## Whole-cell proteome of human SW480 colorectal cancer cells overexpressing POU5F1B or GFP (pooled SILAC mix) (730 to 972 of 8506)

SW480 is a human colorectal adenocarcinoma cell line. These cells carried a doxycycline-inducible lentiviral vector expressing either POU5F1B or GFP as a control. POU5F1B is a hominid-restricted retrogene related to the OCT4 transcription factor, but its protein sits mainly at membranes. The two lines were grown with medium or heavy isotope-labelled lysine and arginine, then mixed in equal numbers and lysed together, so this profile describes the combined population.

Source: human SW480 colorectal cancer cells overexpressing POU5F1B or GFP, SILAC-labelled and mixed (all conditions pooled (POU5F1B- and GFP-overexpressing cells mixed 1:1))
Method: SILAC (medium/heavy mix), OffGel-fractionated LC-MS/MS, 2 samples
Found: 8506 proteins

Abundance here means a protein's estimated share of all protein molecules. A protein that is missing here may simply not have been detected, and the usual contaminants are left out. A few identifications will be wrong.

730. MSI2, RNA-binding protein Musashi homolog 2 [Q96DH6]: 0.029%
731. RHEB, GTP-binding protein Rheb [Q15382]: 0.029%
732. TPD52, Tumor protein D52 [P55327]: 0.029%
733. NIBAN2, Protein Niban 2 [Q96TA1]: 0.029%
734. NOP2, 28S rRNA (cytosine(4447)-C(5))-methyltransferase [P46087]: 0.028%
735. AP2B1, AP-2 complex subunit beta [P63010]: 0.028%
736. CAND1, Cullin-associated NEDD8-dissociated protein 1 [Q86VP6]: 0.028%
737. GGCT, Gamma-glutamylcyclotransferase [O75223]: 0.028%
738. SF3A1, Splicing factor 3A subunit 1 [Q15459]: 0.028%
739. MYO1D, Unconventional myosin-Id [O94832]: 0.028%
740. GTF2I, General transcription factor II-I [P78347]: 0.028%
741. CNPY2, Protein canopy homolog 2 [Q9Y2B0]: 0.028%
742. SEPTIN9, Septin-9 [Q9UHD8]: 0.028%
743. MYO1C, Unconventional myosin-Ic [O00159]: 0.028%
744. EIF5B, Eukaryotic translation initiation factor 5B [O60841]: 0.028%
745. COPA, Coatomer subunit alpha [P53621]: 0.028%
746. DDX21, Nucleolar RNA helicase 2 [Q9NR30]: 0.028%
747. EIF4G1, Eukaryotic translation initiation factor 4 gamma 1 [Q04637]: 0.028%
748. MCM2, DNA replication licensing factor MCM2 [P49736]: 0.028%
749. ELOB, Elongin-B [Q15370]: 0.028%
750. COPG1, Coatomer subunit gamma-1 [Q9Y678]: 0.028%
751. SNRPF, Small nuclear ribonucleoprotein F [P62306]: 0.028%
752. FIS1, Mitochondrial fission 1 protein [Q9Y3D6]: 0.028%
753. MANF, Mesencephalic astrocyte-derived neurotrophic factor [P55145]: 0.028%
754. NAPA, Alpha-soluble NSF attachment protein [P54920]: 0.028%
755. SNRNP200, U5 small nuclear ribonucleoprotein 200 kDa helicase [O75643]: 0.028%
756. SF3A3, Splicing factor 3A subunit 3 [Q12874]: 0.028%
757. COPB2, Coatomer subunit beta' [P35606]: 0.028%
758. VAPB, Vesicle-associated membrane protein-associated protein B/C [O95292]: 0.027%
759. NOP56, Nucleolar protein 56 [O00567]: 0.027%
760. TMX1, Thioredoxin-related transmembrane protein 1 [Q9H3N1]: 0.027%
761. VCL, Vinculin [P18206]: 0.027%
762. PSMD12, 26S proteasome non-ATPase regulatory subunit 12 [O00232]: 0.027%
763. SUPT16H, FACT complex subunit SPT16 [Q9Y5B9]: 0.027%
764. STAU1, Double-stranded RNA-binding protein Staufen homolog 1 [O95793]: 0.027%
765. TWF2, Twinfilin-2 [Q6IBS0]: 0.027%
766. EIF2AK2, Interferon-induced, double-stranded RNA-activated protein kinase [P19525]: 0.027%
767. NOP58, Nucleolar protein 58 [Q9Y2X3]: 0.027%
768. AIFM1, Apoptosis-inducing factor 1, mitochondrial [O95831]: 0.027%
769. MRPS17, Small ribosomal subunit protein uS17m [Q9Y2R5]: 0.027%
770. DYNC1H1, Cytoplasmic dynein 1 heavy chain 1 [Q14204]: 0.027%
771. RAP1B/RAP1BL, Ras-related protein Rap-1b [P61224]: 0.027%
772. PRPF8, Pre-mRNA-processing-splicing factor 8 [Q6P2Q9]: 0.027%
773. CTTN, Src substrate cortactin [Q14247]: 0.027%
774. MGST3, Glutathione S-transferase 3, mitochondrial [O14880]: 0.027%
775. TXNRD1, Thioredoxin reductase 1, cytoplasmic [Q16881]: 0.027%
776. CREB1/CREM, Cyclic AMP-responsive element-binding protein 1 [P16220]: 0.027%
777. CIRBP, Cold-inducible RNA-binding protein [Q14011]: 0.027%
778. DPP3, Dipeptidyl peptidase 3 [Q9NY33]: 0.027%
779. SEPTIN7, Septin-7 [Q16181]: 0.027%
780. FSCN1, Fascin [Q16658]: 0.027%
781. RBM14, RNA-binding protein 14 [Q96PK6]: 0.027%
782. UBXN1, UBX domain-containing protein 1 [Q04323]: 0.027%
783. CUTA, Protein CutA [O60888]: 0.027%
784. COPS8, COP9 signalosome complex subunit 8 [Q99627]: 0.027%
785. PSME2, Proteasome activator complex subunit 2 [Q9UL46]: 0.027%
786. CTPS1, CTP synthase 1 [P17812]: 0.027%
787. HNRNPH2, Heterogeneous nuclear ribonucleoprotein H2 [P55795]: 0.027%
788. SKP1, S-phase kinase-associated protein 1 [P63208]: 0.026%
789. GPX1, Glutathione peroxidase 1 [P07203]: 0.026%
790. ACAT1, Acetyl-CoA acetyltransferase, mitochondrial [P24752]: 0.026%
791. UBE2C, Ubiquitin-conjugating enzyme E2 C [O00762]: 0.026%
792. PSMC2, 26S proteasome regulatory subunit 7 [P35998]: 0.026%
793. PDHB, Pyruvate dehydrogenase E1 component subunit beta, mitochondrial [P11177]: 0.026%
794. DYNLL2/DYNLL1, Dynein light chain 2, cytoplasmic [Q96FJ2]: 0.026%
795. ATP6V1B2, V-type proton ATPase subunit B, brain isoform [P21281]: 0.026%
796. PRKRA, Interferon-inducible double-stranded RNA-dependent protein kinase activator A [O75569]: 0.026%
797. HSD17B12, Very-long-chain 3-oxoacyl-CoA reductase [Q53GQ0]: 0.026%
798. OGDH, 2-oxoglutarate dehydrogenase complex component E1 [Q02218]: 0.026%
799. DCTN2, Dynactin subunit 2 [Q13561]: 0.026%
800. PLIN3, Perilipin-3 [O60664]: 0.026%
801. ESYT1, Extended synaptotagmin-1 [Q9BSJ8]: 0.026%
802. GTF2F2, General transcription factor IIF subunit 2 [P13984]: 0.026%
803. LSM6, U6 snRNA-associated Sm-like protein LSm6 [P62312]: 0.026%
804. SORD, Sorbitol dehydrogenase [Q00796]: 0.026%
805. SYPL1, Synaptophysin-like protein 1 [Q16563]: 0.026%
806. DDX6, Probable ATP-dependent RNA helicase DDX6 [P26196]: 0.026%
807. S100A3, Protein S100-A3 [P33764]: 0.025%
808. HADH, Hydroxyacyl-coenzyme A dehydrogenase, mitochondrial [Q16836]: 0.025%
809. DLST, Dihydrolipoyllysine-residue succinyltransferase component of 2-oxoglutarate dehydrogenase complex, mitochondrial [P36957]: 0.025%
810. USP14, Ubiquitin carboxyl-terminal hydrolase 14 [P54578]: 0.025%
811. BCAS2, Pre-mRNA-splicing factor SPF27 [O75934]: 0.025%
812. HCCS, Holocytochrome c-type synthase [P53701]: 0.025%
813. STAT1, Signal transducer and activator of transcription 1-alpha/beta [P42224]: 0.025%
814. TAX1BP3, Tax1-binding protein 3 [O14907]: 0.025%
815. NUP62, Nuclear pore glycoprotein p62 [P37198]: 0.025%
816. DDB1, DNA damage-binding protein 1 [Q16531]: 0.025%
817. NAA10, N-alpha-acetyltransferase 10 [P41227]: 0.025%
818. NSFL1C, NSFL1 cofactor p47 [Q9UNZ2]: 0.025%
819. KPNA1, Importin subunit alpha-5 [P52294]: 0.025%
820. CRYZ, Quinone oxidoreductase [Q08257]: 0.025%
821. SLC25A3, Solute carrier family 25 member 3 [Q00325]: 0.025%
822. HSPA6, Heat shock 70 kDa protein 6 [P17066]: 0.025%
823. AHNAK, Neuroblast differentiation-associated protein AHNAK [Q09666]: 0.025%
824. RSL1D1, Ribosomal L1 domain-containing protein 1 [O76021]: 0.025%
825. CISD2, CDGSH iron-sulfur domain-containing protein 2 [Q8N5K1]: 0.025%
826. ATP5PD, ATP synthase peripheral stalk subunit d, mitochondrial [O75947]: 0.025%
827. TWF1, Twinfilin-1 [Q12792]: 0.025%
828. CLIC4, Chloride intracellular channel protein 4 [Q9Y696]: 0.025%
829. ABCF2, ATP-binding cassette sub-family F member 2 [Q9UG63]: 0.025%
830. NAGK, N-acetyl-D-glucosamine kinase [Q9UJ70]: 0.025%
831. SSRP1, FACT complex subunit SSRP1 [Q08945]: 0.025%
832. SH3BGRL3, SH3 domain-binding glutamic acid-rich-like protein 3 [Q9H299]: 0.025%
833. GPX4, Phospholipid hydroperoxide glutathione peroxidase GPX4 [P36969]: 0.025%
834. ECI1, Enoyl-CoA delta isomerase 1, mitochondrial [P42126]: 0.025%
835. BCL2L2, Bcl-2-like protein 2 [Q92843]: 0.024%
836. NCBP1, Nuclear cap-binding protein subunit 1 [Q09161]: 0.024%
837. VBP1, Prefoldin subunit 3 [P61758]: 0.024%
838. PSMF1, Proteasome inhibitor PI31 subunit [Q92530]: 0.024%
839. CDC37, Hsp90 co-chaperone Cdc37 [Q16543]: 0.024%
840. EIF2S2, Eukaryotic translation initiation factor 2 subunit 2 [P20042]: 0.024%
841. MRPS25, Small ribosomal subunit protein mS25 [P82663]: 0.024%
842. RBM3, RNA-binding protein 3 [P98179]: 0.024%
843. TICAM2/TMED7, TIR domain-containing adapter molecule 2 [Q86XR7]: 0.024%
844. PRKDC, DNA-dependent protein kinase catalytic subunit [P78527]: 0.024%
845. GLS, Glutaminase kidney isoform, mitochondrial [O94925]: 0.024%
846. YKT6, Synaptobrevin homolog YKT6 [O15498]: 0.024%
847. POLR2H, DNA-directed RNA polymerases I, II, and III subunit RPABC3 [P52434]: 0.024%
848. MYCBP, c-Myc-binding protein [Q99417]: 0.024%
849. TIMM50, Mitochondrial import inner membrane translocase subunit TIM50 [Q3ZCQ8]: 0.024%
850. SEPTIN11, Septin-11 [Q9NVA2]: 0.024%
851. DDX18, ATP-dependent RNA helicase DDX18 [Q9NVP1]: 0.024%
852. LAMTOR5, Ragulator complex protein LAMTOR5 [O43504]: 0.024%
853. SBDS, Ribosome maturation protein SBDS [Q9Y3A5]: 0.024%
854. HSP90AB2P, Putative heat shock protein HSP 90-beta 2 [Q58FF8]: 0.024%
855. COPS6, COP9 signalosome complex subunit 6 [Q7L5N1]: 0.024%
856. PMPCB, Mitochondrial-processing peptidase subunit beta [O75439]: 0.024%
857. UBE2A, Ubiquitin-conjugating enzyme E2 A [P49459]: 0.024%
858. NMT1, Glycylpeptide N-tetradecanoyltransferase 1 [P30419]: 0.024%
859. DDAH1, N(G),N(G)-dimethylarginine dimethylaminohydrolase 1 [O94760]: 0.024%
860. CSNK2A2, Casein kinase II subunit alpha' [P19784]: 0.024%
861. SARS1, Serine--tRNA ligase, cytoplasmic [P49591]: 0.024%
862. CYB5R3, NADH-cytochrome b5 reductase 3 [P00387]: 0.024%
863. FKBP2, Peptidyl-prolyl cis-trans isomerase FKBP2 [P26885]: 0.024%
864. TPK1, Thiamine pyrophosphokinase 1 [Q9H3S4]: 0.024%
865. HNRNPUL1, Heterogeneous nuclear ribonucleoprotein U-like protein 1 [Q9BUJ2]: 0.023%
866. ACOT13, Acyl-coenzyme A thioesterase 13 [Q9NPJ3]: 0.023%
867. DPM3, Dolichol-phosphate mannosyltransferase subunit 3 [Q9P2X0]: 0.023%
868. EIF4G2, Eukaryotic translation initiation factor 4 gamma 2 [P78344]: 0.023%
869. NDRG1, Protein NDRG1 [Q92597]: 0.023%
870. ATP5MG, ATP synthase F(0) complex subunit g, mitochondrial [O75964]: 0.023%
871. EFHD2, EF-hand domain-containing protein D2 [Q96C19]: 0.023%
872. GPS1, COP9 signalosome complex subunit 1 [Q13098]: 0.023%
873. ACO2, Aconitate hydratase, mitochondrial [Q99798]: 0.023%
874. DYNLT1, Dynein light chain Tctex-type 1 [P63172]: 0.023%
875. PTPN1, Tyrosine-protein phosphatase non-receptor type 1 [P18031]: 0.023%
876. RECQL, ATP-dependent DNA helicase Q1 [P46063]: 0.023%
877. POMP, Proteasome maturation protein [Q9Y244]: 0.023%
878. PON2, Serum paraoxonase/arylesterase 2 [Q15165]: 0.023%
879. ETHE1, Persulfide dioxygenase ETHE1, mitochondrial [O95571]: 0.023%
880. EIF4E, Eukaryotic translation initiation factor 4E [P06730]: 0.023%
881. PLPBP, Pyridoxal phosphate homeostasis protein [O94903]: 0.023%
882. CHCHD2/CHCHD2P9, Coiled-coil-helix-coiled-coil-helix domain-containing protein 2 [Q9Y6H1]: 0.023%
883. CAD, Multifunctional protein CAD [P27708]: 0.023%
884. HMOX2, Heme oxygenase 2 [P30519]: 0.023%
885. ACAD9, Complex I assembly factor ACAD9, mitochondrial [Q9H845]: 0.023%
886. HM13, Signal peptide peptidase [Q8TCT9]: 0.023%
887. PITPNA, Phosphatidylinositol transfer protein alpha isoform [Q00169]: 0.023%
888. GFM1, Elongation factor G, mitochondrial [Q96RP9]: 0.023%
889. HEBP2, Heme-binding protein 2 [Q9Y5Z4]: 0.023%
890. TMPO, Lamina-associated polypeptide 2, isoform alpha [P42166]: 0.023%
891. ATP5PB, ATP synthase peripheral stalk subunit b, mitochondrial [P24539]: 0.023%
892. PITPNB, Phosphatidylinositol transfer protein beta isoform [P48739]: 0.022%
893. KPNA3, Importin subunit alpha-4 [O00505]: 0.022%
894. MRPL53, Large ribosomal subunit protein mL53 [Q96EL3]: 0.022%
895. RPA3, Replication protein A 14 kDa subunit [P35244]: 0.022%
896. PGLS, 6-phosphogluconolactonase [O95336]: 0.022%
897. L1RE1, LINE-1 retrotransposable element ORF1 protein [Q9UN81]: 0.022%
898. BAG6, Large proline-rich protein BAG6 [P46379]: 0.022%
899. JPT2, Jupiter microtubule associated homolog 2 [Q9H910]: 0.022%
900. USP5, Ubiquitin carboxyl-terminal hydrolase 5 [P45974]: 0.022%
901. VAMP3, Vesicle-associated membrane protein 3 [Q15836]: 0.022%
902. ACOT9, Acyl-coenzyme A thioesterase 9, mitochondrial [Q9Y305]: 0.022%
903. RAB21, Ras-related protein Rab-21 [Q9UL25]: 0.022%
904. API5, Apoptosis inhibitor 5 [Q9BZZ5]: 0.022%
905. RBM4, RNA-binding protein 4 [Q9BWF3]: 0.022%
906. CYC1, Cytochrome c1, heme protein, mitochondrial [P08574]: 0.022%
907. EIF1AD, Probable RNA-binding protein EIF1AD [Q8N9N8]: 0.022%
908. GSR, Glutathione reductase, mitochondrial [P00390]: 0.022%
909. POR, NADPH--cytochrome P450 reductase [P16435]: 0.022%
910. DCTPP1, dCTP pyrophosphatase 1 [Q9H773]: 0.022%
911. MRTO4, mRNA turnover protein 4 homolog [Q9UKD2]: 0.022%
912. CISD1, CDGSH iron-sulfur domain-containing protein 1 [Q9NZ45]: 0.022%
913. TRMT10C, tRNA methyltransferase 10 homolog C [Q7L0Y3]: 0.022%
914. MYDGF, Myeloid-derived growth factor [Q969H8]: 0.022%
915. ENO2, Gamma-enolase [P09104]: 0.022%
916. ATP6V1A, V-type proton ATPase catalytic subunit A [P38606]: 0.022%
917. EPHX1, Epoxide hydrolase 1 [P07099]: 0.022%
918. USP39, Ubiquitin carboxyl-terminal hydrolase 39 [Q53GS9]: 0.022%
919. ITPA, Inosine triphosphate pyrophosphatase [Q9BY32]: 0.022%
920. SNRPB2, U2 small nuclear ribonucleoprotein B'' [P08579]: 0.022%
921. VASP, Vasodilator-stimulated phosphoprotein [P50552]: 0.022%
922. ATL3, Atlastin-3 [Q6DD88]: 0.022%
923. CSDE1, Cold shock domain-containing protein E1 [O75534]: 0.022%
924. THYN1, Thymocyte nuclear protein 1 [Q9P016]: 0.022%
925. DBN1, Drebrin [Q16643]: 0.022%
926. SEC11A, Signal peptidase complex catalytic subunit SEC11A [P67812]: 0.022%
927. TRA2A, Transformer-2 protein homolog alpha [Q13595]: 0.022%
928. ANXA11, Annexin A11 [P50995]: 0.022%
929. PDHA1, Pyruvate dehydrogenase E1 component subunit alpha, somatic form, mitochondrial [P08559]: 0.022%
930. PFKP, ATP-dependent 6-phosphofructokinase, platelet type [Q01813]: 0.021%
931. LMNB2, Lamin-B2 [Q03252]: 0.021%
932. GRPEL1, GrpE protein homolog 1, mitochondrial [Q9HAV7]: 0.021%
933. BZW2, eIF5-mimic protein 1 [Q9Y6E2]: 0.021%
934. UPF1, Regulator of nonsense transcripts 1 [Q92900]: 0.021%
935. FAM3C, Protein FAM3C [Q92520]: 0.021%
936. ISG15, Ubiquitin-like protein ISG15 [P05161]: 0.021%
937. GSTK1, Glutathione S-transferase kappa 1 [Q9Y2Q3]: 0.021%
938. SEC61A1, Protein transport protein Sec61 subunit alpha isoform 1 [P61619]: 0.021%
939. SNRNP40, U5 small nuclear ribonucleoprotein 40 kDa protein [Q96DI7]: 0.021%
940. JPT1, Jupiter microtubule associated homolog 1 [Q9UK76]: 0.021%
941. HNRNPDL, Heterogeneous nuclear ribonucleoprotein D-like [O14979]: 0.021%
942. EIF2A, Eukaryotic translation initiation factor 2A [Q9BY44]: 0.021%
943. EXOSC6, Exosome complex component MTR3 [Q5RKV6]: 0.021%
944. RRM1, Ribonucleoside-diphosphate reductase large subunit [P23921]: 0.021%
945. SF3B6, Splicing factor 3B subunit 6 [Q9Y3B4]: 0.021%
946. PYCR1, Pyrroline-5-carboxylate reductase 1, mitochondrial [P32322]: 0.021%
947. HDLBP, Vigilin [Q00341]: 0.021%
948. CORO1B, Coronin-1B [Q9BR76]: 0.021%
949. MYG1, MYG1 exonuclease [Q9HB07]: 0.021%
950. PPT1, Palmitoyl-protein thioesterase 1 [P50897]: 0.021%
951. SGPL1, Sphingosine-1-phosphate lyase 1 [O95470]: 0.021%
952. CDK1, Cyclin-dependent kinase 1 [P06493]: 0.021%
953. G3BP2, Ras GTPase-activating protein-binding protein 2 [Q9UN86]: 0.021%
954. DNPEP, Aspartyl aminopeptidase [Q9ULA0]: 0.021%
955. BUD31, Protein BUD31 homolog [P41223]: 0.021%
956. TFG, Protein TFG [Q92734]: 0.021%
957. GRB2, Growth factor receptor-bound protein 2 [P62993]: 0.021%
958. EIF4A2, Eukaryotic initiation factor 4A-II [Q14240]: 0.021%
959. ISOC1, Isochorismatase domain-containing protein 1 [Q96CN7]: 0.021%
960. LSM8, U6 snRNA-associated Sm-like protein LSm8 [O95777]: 0.021%
961. CSRP1, Cysteine and glycine-rich protein 1 [P21291]: 0.021%
962. PNPO, Pyridoxine-5'-phosphate oxidase [Q9NVS9]: 0.021%
963. SURF4, Surfeit locus protein 4 [O15260]: 0.021%
964. PBDC1, Protein PBDC1 [Q9BVG4]: 0.021%
965. SRRT, Serrate RNA effector molecule homolog [Q9BXP5]: 0.021%
966. MRPS23, Small ribosomal subunit protein mS23 [Q9Y3D9]: 0.02%
967. PRPF31, U4/U6 small nuclear ribonucleoprotein Prp31 [Q8WWY3]: 0.02%
968. DPM1, Dolichol-phosphate mannosyltransferase subunit 1 [O60762]: 0.02%
969. BOLA2, BolA-like protein 2 [Q9H3K6]: 0.02%
970. COPS2, COP9 signalosome complex subunit 2 [P61201]: 0.02%
971. PFKL, ATP-dependent 6-phosphofructokinase, liver type [P17858]: 0.02%
972. AK3, GTP:AMP phosphotransferase AK3, mitochondrial [Q9UIJ7]: 0.02%